## Os01g0796400 protein (P0699H05.27-1), Oryza sativa

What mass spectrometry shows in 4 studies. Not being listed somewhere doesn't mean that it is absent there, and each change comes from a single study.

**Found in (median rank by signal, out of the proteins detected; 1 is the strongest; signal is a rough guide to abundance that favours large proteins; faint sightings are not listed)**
seed; rank 1600 of 6000 (1 study)
seedling; rank 1800 of 4200 (1 study)
leaf; rank 3400 of 7500 (3 studies, 2100 to 3600)